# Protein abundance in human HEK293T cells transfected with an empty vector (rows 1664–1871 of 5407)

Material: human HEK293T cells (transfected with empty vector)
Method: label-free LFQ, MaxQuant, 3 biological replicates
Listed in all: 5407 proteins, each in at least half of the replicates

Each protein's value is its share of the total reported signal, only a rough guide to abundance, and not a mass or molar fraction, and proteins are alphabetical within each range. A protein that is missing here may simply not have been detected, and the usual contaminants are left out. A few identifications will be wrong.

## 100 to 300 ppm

| Symbol | Accession |
| --- | --- |
| ABI1 | Q8IZP0 |
| ADISSP | Q9GZN8 |
| ARPC1B | O15143 |
| ATP6V1D | Q9Y5K8 |
| BCAT1 | P54687 |
| BRI3BP | Q8WY22 |
| CA8 | P35219 |
| CARHSP1 | Q9Y2V2 |
| CAST | P20810 |
| CCNB1 | P14635 |
| CISD1 | Q9NZ45 |
| CORO1B | Q9BR76 |
| CUL3 | Q13618 |
| CYB5A | P00167 |
| DECR1 | Q16698 |
| DHX37 | Q8IY37 |
| DIAPH1 | O60610 |
| DNAJC19 | Q96DA6 |
| DNAJC9 | Q8WXX5 |
| DTD1 | Q8TEA8 |
| DYNLT3 | P51808 |
| ECPAS | Q5VYK3 |
| EMC1 | Q8N766 |
| ETFDH | Q16134 |
| FERMT2 | Q96AC1 |
| GNG12 | Q9UBI6 |
| GPS1 | Q13098 |
| HERC4 | Q5GLZ8 |
| HGS | O14964 |
| HNRNPLL | Q8WVV9 |
| HSDL2 | Q6YN16 |
| HSPA14 | Q0VDF9 |
| IFT27 | Q9BW83 |
| IGF2BP2 | Q9Y6M1 |
| IKBKB | O14920 |
| ILKAP | Q9H0C8 |
| IMP4 | Q96G21 |
| KPNA6 | O60684 |
| LARP7 | Q4G0J3 |
| LAS1L | Q9Y4W2 |
| LIN7C | Q9NUP9 |
| MAP1B | P46821 |
| MOB1A/MOB1B | Q9H8S9 |
| MRPL11 | Q9Y3B7 |
| MRPS22 | P82650 |
| MSH6 | P52701 |
| NDUFAB1 | O14561 |
| NDUFS1 | P28331 |
| NDUFS6 | O75380 |
| NLE1 | Q9NVX2 |
| NOL11 | Q9H8H0 |
| OCIAD1 | Q9NX40 |
| PDXK | O00764 |
| PEF1 | Q9UBV8 |
| PELP1 | Q8IZL8 |
| PNPO | Q9NVS9 |
| PPIL4 | Q8WUA2 |
| PRPF38B | Q5VTL8 |
| PTPA | Q15257 |
| PUM1 | Q14671 |
| PURA | Q00577 |
| PYM1 | Q9BRP8 |
| QRICH1 | Q2TAL8 |
| S100A11 | P31949 |
| SACM1L | Q9NTJ5 |
| SAMHD1 | Q9Y3Z3 |
| SCAMP4 | Q969E2 |
| SLK | Q9H2G2 |
| SPART | Q8N0X7 |
| STAM | Q92783 |
| STK26 | Q9P289 |
| SYNGR2 | O43760 |
| TBL1XR1 | Q9BZK7 |
| TIGAR | Q9NQ88 |
| TXLNA | P40222 |
| UAP1 | Q16222 |
| UBXN4 | Q92575 |
| UGP2 | Q16851 |
| UQCRB | P14927 |
| VRK1 | Q99986 |
| ZC3H11A | O75152 |

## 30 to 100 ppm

| Gene | Protein id |
| --- | --- |
| ACAA2 | P42765 |
| ACOT1/ACOT2 | Q86TX2 |
| AGTPBP1 | Q9UPW5 |
| AP2S1 | P53680 |
| APPL1 | Q9UKG1 |
| ARFGAP1 | Q8N6T3 |
| ARHGAP1 | Q07960 |
| ARL1 | P40616 |
| ARL3 | P36405 |
| ATP2B1 | P20020 |
| ATP6V1H | Q9UI12 |
| BAG6 | P46379 |
| BMS1 | Q14692 |
| CAPZA2 | P47755 |
| CERS2 | Q96G23 |
| CHCHD4 | Q8N4Q1 |
| CMBL | Q96DG6 |
| COLGALT1 | Q8NBJ5 |
| DCPS | Q96C86 |
| DDX23 | Q9BUQ8 |
| DDX50 | Q9BQ39 |
| DDX52 | Q9Y2R4 |
| DHFR | P00374 |
| DHRS7 | Q9Y394 |
| DHX36 | Q9H2U1 |
| DNAJC2 | Q99543 |
| DNM1L | O00429 |
| EHD4 | Q9H223 |
| EIF4EBP1 | Q13541 |
| EMSY | Q7Z589 |
| ERLIN1 | O75477 |
| ESYT1 | Q9BSJ8 |
| EXOSC9 | Q06265 |
| GAPVD1 | Q14C86 |
| GATAD2B | Q8WXI9 |
| GBE1 | Q04446 |
| GCLM | P48507 |
| GFPT1 | Q06210 |
| GNS | P15586 |
| GRB2 | P62993 |
| GTF3C1 | Q12789 |
| GYG1 | P46976 |
| HCCS | P53701 |
| HIBADH | P31937 |
| HMGCS1 | Q01581 |
| IMPA1 | P29218 |
| IPO11 | Q9UI26 |
| ITGA5 | P08648 |
| KIF11 | P52732 |
| KYAT3 | Q6YP21 |
| L1RE1 | Q9UN81 |
| LAMP1 | P11279 |
| LARP4 | Q71RC2 |
| LASP1 | Q14847 |
| LIMS1 | P48059 |
| LUC7L | Q9NQ29 |
| MAGT1 | Q9H0U3 |
| MAPK3 | P27361 |
| MAVS | Q7Z434 |
| MFAP1 | P55081 |
| MMAB | Q96EY8 |
| MPHOSPH10 | O00566 |
| MRPL13 | Q9BYD1 |
| MRPL46 | Q9H2W6 |
| MRPS18B | Q9Y676 |
| MRPS26 | Q9BYN8 |
| NDUFA9 | Q16795 |
| NF1 | P21359 |
| NOC4L | Q9BVI4 |
| NOL7 | Q9UMY1 |
| NOMO1 | Q15155 |
| NOP16 | Q9Y3C1 |
| NSA2 | O95478 |
| NUDCD1 | Q96RS6 |
| NUDT1 | P36639 |
| NUP107 | P57740 |
| NUP133 | Q8WUM0 |
| NUP205 | Q92621 |
| NUP43 | Q8NFH3 |
| NUP54 | Q7Z3B4 |
| PAK2 | Q13177 |
| PDCD11 | Q14690 |
| PDE6D | O43924 |
| PDS5B | Q9NTI5 |
| PFDN5 | Q99471 |
| PLS1 | Q14651 |
| POFUT1 | Q9H488 |
| POLR1G | O15446 |
| PPIL3 | Q9H2H8 |
| PPP1R2/PPP1R2B | P41236 |
| PPP4C | P60510 |
| PPP6C | O00743 |
| PPP6R3 | Q5H9R7 |
| PRCC | Q92733 |
| PRPS2 | P11908 |
| PSME1 | Q06323 |
| PSMG3 | Q9BT73 |
| PTPN14 | Q15678 |
| PTRHD1 | Q6GMV3 |
| PYGB | P11216 |
| RAB3GAP2 | Q9H2M9 |
| RAB4A | P20338 |
| RABGGTB | P53611 |
| RFC2 | P35250 |
| RPRD1A | Q96P16 |
| RRBP1 | Q9P2E9 |
| RRP7A | Q9Y3A4 |
| RRP9 | O43818 |
| SCFD1 | Q8WVM8 |
| SLC25A24 | Q6NUK1 |
| SLTM | Q9NWH9 |
| SMCHD1 | A6NHR9 |
| THOC2 | Q8NI27 |
| TM9SF2 | Q99805 |
| TM9SF3 | Q9HD45 |
| TMEM70 | Q9BUB7 |
| TOR1AIP1 | Q5JTV8 |
| TPP2 | P29144 |
| TXNDC12 | O95881 |
| UBE2V1 | Q13404 |
| VMP1 | Q96GC9 |
| WDR36 | Q8NI36 |
| WRNIP1 | Q96S55 |
| ZC3HAV1 | Q7Z2W4 |
| ZNF428 | Q96B54 |
| ZNF512 | Q96ME7 |
| ZNF768 | Q9H5H4 |